FDX1 – Adrenodoxin, mitochondrial, Gallus gallus

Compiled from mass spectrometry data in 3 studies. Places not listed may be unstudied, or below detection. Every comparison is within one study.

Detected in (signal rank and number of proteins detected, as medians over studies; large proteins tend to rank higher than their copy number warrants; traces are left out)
liver	#730 of 5300 (1 study)
chondrogenic micromass culture	#3500 of 5900 (1 study)
DT40 cells	#3900 of 6100 (1 study)

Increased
day 15 vs day 1 of chondrogenic culture, in chondrogenic micromass cultures from chicken embryonic limb bud chondroprogenitor cells: 1.5× (n=3)
day 6 vs day 1 of chondrogenic culture, in chondrogenic micromass cultures from chicken embryonic limb bud chondroprogenitor cells: 1.6× (n=3)